## Zea mays LOC100384708 Phosphoenolpyruvate carboxylase 3

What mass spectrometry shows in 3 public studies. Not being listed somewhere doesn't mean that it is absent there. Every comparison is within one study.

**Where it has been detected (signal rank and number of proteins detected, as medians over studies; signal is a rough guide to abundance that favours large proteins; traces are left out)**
leaf [#670 of 1500 (2 studies, 440 to 900)]
root [#1400 of 2200 (1 study)]

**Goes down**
low nitrogen (10% N) vs high nitrogen (100% N), in leaves of popcorn inbred line L80 (low nitrogen use efficiency) at V6 stage: 1.6-fold (n=3)